Proteus mirabilis Bifunctional protein FolD (folD)

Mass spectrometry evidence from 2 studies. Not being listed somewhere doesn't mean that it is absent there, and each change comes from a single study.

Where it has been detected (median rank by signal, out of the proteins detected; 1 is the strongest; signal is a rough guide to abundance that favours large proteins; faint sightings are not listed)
biofilm (Proteus mirabilis with Escherichia coli with Enterococcus faecalis) [#950 of 5700 (1 study)]
biofilm (Proteus mirabilis with Escherichia coli) [#1000 of 5300 (1 study)]
biofilm (Proteus mirabilis with Enterococcus faecalis) [#1000 of 5000 (1 study)]
cultured cells [#600 of 1700 (1 study)]